Lipids in blood plasma of sedentary adult male F344 rats (reversed-phase LC-MS, positive mode) (rows 1–188 of 376)

This is blood plasma from adult male Fischer 344 rats kept as sedentary controls in an endurance exercise training study. They spent 15 minutes a day on a stationary treadmill, 5 days a week, for 8 weeks. Lipids were extracted with isopropanol and measured by untargeted reversed-phase LC-MS in positive ion mode.

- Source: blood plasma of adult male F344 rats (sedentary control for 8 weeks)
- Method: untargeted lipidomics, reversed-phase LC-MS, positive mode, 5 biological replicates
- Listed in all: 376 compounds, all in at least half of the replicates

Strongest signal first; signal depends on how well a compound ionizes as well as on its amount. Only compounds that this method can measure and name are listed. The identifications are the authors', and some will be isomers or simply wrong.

PC 38:4; PC 36:4; PC 34:2; PC 36:2; LPC 16:0; LPC 18:0; TG 16:0_18:1_18:2; PC 38:6; CE 20:4; TG 16:1_18:1_18:2; PC 40:6; PC 34:1; LPC 20:4; PC 38:5; LPC 18:2; TG 52:2; PC 36:3.
SM 34:1;O2; LPC 18:1; TG 56:6; TG 56:7; SM 42:2;O2; Carnitine; TG 54:5; PC 37:4; CAR 2:0; TG 18:1_18:1_18:2; TG 18:1_18:2_18:2; PC 32:0; TG 56:8; TG 16:0_16:1_18:1 or TG 14:0_18:1_18:1; PC 36:1; SM 42:1;O2; TG 16:0_16:0_18:1.
CE 18:2; PC 40:5; TG 54:2; TG 50:3; SiE 20:4; TG 54:3; TG 18:2_18:2_20:4; TG 16:0_18:2_18:3; PC 38:3; TG 18:1_18:1_18:1; TG 16:0_18:1_22:6; TG 54:4; TG 58:9; TG 54:7; PI 18:0_20:4; TG 16:0_18:1_22:4; TG 58:10.
TG 54:6; SM 40:1;O2; PC 40:7; SM 41:1;O2; PC 34:0; PC O-36:4; TG 18:0_18:1_22:6; LPC 22:6; CAR 18:0; TG 52:1; PC 36:5; PC O-36:5; SM 42:3;O2; PC O-38:5; PC 34:3; TG 52:4; PC 39:4.
PC 35:2; TG 16:0_16:0_16:1 or TG 14:0_16:0_18:1; TG 56:4; PC 32:1; TG 58:6; PC 40:8; TG 18:2_18:2_22:4; SM 18:1;O2/18:0; LPC 19:0; PC 39:6; TG 58:8; PC 39:5; TG 56:3; PC 36:0; TG 51:3; LPC 17:0; LPC 16:1.
TG 53:3; LPC 20:3; SM 40:2;O2; PC O-34:1; PC 40:4; PC O-38:4; Cer 18:1;O2/24:0; TG 53:4; TG 18:0_20:4_22:6; TG 51:2; TG 56:2; TG 56:9; PC 33:1; SM 34:2;O2; HexCer 18:1;O2/24:0; LPC 20:2; TG 16:0_16:0_16:0 or TG 14:0_16:0_18:0.
PE 18:0_20:4; TG 14:0_16:0_18:2 or TG 14:0_16:1_18:1; TG 52:6; TG 54:1; CE 18:1; CE 20:5; PC 35:4; PC 37:2; TG 58:11; LPC 22:5; SiE 18:2; DG 18:1_18:2; PS 18:0_20:4; PC 38:2; LPC 15:0; TG 58:5; TG 16:0_16:0_22:6.
PC 32:2; SM 41:2;O2; PI 16:0_20:4; CAR 16:0; PC O-32:0; TG 58:3; SM 34:0;O2; LPC 20:0; PC 34:4; PC 30:0; TG 55:6; TG 58:4; TG 51:4; PC O-40:7; PC 31:0; TG 58:2; SM 38:1;O2.
SM 43:1;O2; TG 18:2_18:2_18:3; PI 36:2; DG 18:2_18:2; TG 53:2; PC O-38:6; PC 42:7; TG 54:8; PE O-16:1/20:4; DG 18:1_20:4; PE O-18:2/20:4 or PE O-16:1/22:5; SM 36:2;O2; CAR 4:0; PC O-34:2; CAR 18:1; TG 55:5; TG 60:3.
TG 55:7; PC 35:1; TG 49:0; PE O-16:1/22:6; SM 33:1;O2; Phenylalanine; PC 37:5; PE O-18:1/20:4; CAR 3:0; TG 53:6; PC 37:3; TG 16:1_18:2_18:2; LPC 14:0; SM 41:0;O2; PC O-32:1; SM 43:2;O2; SM 38:2;O2.
TG 56:1; PC 38:1; PE 34:2; TG 49:2; DG 18:2_20:4; SM 35:1;O2; PE 36:4; TG 49:1; TG 53:1; PC O-40:4; Cer 18:1;O2/23:0; Cer 18:1;O2/24:1; TG 17:1_18:2_18:2; PC O-40:6; TG 18:0_18:0_20:4; SiE 22:6; PC 37:6.
PC 42:8.

The most intense signals are phosphatidylcholines (PC 38:4, PC 36:4, PC 34:2, PC 36:2) and lysophosphatidylcholines. Triglycerides such as TG 16:0_18:1_18:2 and TG 16:1_18:1_18:2 are also prominent. Free carnitine and acetylcarnitine (CAR 2:0) are also among the more intense signals.